## Mediator of RNA polymerase II transcription subunit 22 (Med22), Rattus norvegicus [A0JPN6]

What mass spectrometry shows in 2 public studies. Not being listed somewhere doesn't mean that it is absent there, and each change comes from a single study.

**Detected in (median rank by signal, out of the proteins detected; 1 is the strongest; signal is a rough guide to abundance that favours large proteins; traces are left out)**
* INS-1E cells	rank 6400 of 10000 (1 study)

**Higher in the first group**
* 3 days of differentiation vs undifferentiated myoblasts, in membrane-enriched fraction of rat L6 myoblast cell line differentiated into myotubes: 1.3× (n=3)

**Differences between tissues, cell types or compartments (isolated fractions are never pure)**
* membrane fraction vs total lysate, in Rattus norvegicus INS-1E cells: 1.6× higher (n=3)